## Chlamydomonas reinhardtii CHLRE_12g484000v5 (CoA carboxyltransferase N-terminal domain-containing protein)

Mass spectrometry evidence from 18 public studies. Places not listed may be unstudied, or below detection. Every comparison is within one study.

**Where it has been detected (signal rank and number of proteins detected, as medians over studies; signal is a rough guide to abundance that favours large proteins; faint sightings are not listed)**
cultured cells [#450 of 2300 (15 studies, middle half 340 to 520)]

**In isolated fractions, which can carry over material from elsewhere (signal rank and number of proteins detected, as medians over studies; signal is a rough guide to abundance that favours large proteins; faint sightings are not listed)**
cultured cells, thylakoids [#480 of 2200 (1 study)]

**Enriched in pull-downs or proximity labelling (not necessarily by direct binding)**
HA-tagged uS3 pull-down (chloramphenicol) vs wild-type untagged control pull-down [anti-HA pull-downs from Chlamydomonas reinhardtii cells]: 9.7-fold (n=3)
uL5c-HA pull-down vs untagged control, both after 15 min at 40 °C [anti-HA pull-downs of plastid ribosomes (uL5c-HA) from Chlamydomonas reinhardtii CC-1690 cells vs anti-HA pull-downs from Chlamydomonas reinhardtii CC-1690 cells without HA-tagged protein]: 7.8-fold (n=3)
uL5c-HA pull-down vs untagged control, both after 180 min at 40 °C [anti-HA pull-downs of plastid ribosomes (uL5c-HA) from Chlamydomonas reinhardtii CC-1690 cells vs anti-HA pull-downs from Chlamydomonas reinhardtii CC-1690 cells without HA-tagged protein]: 18-fold (n=3)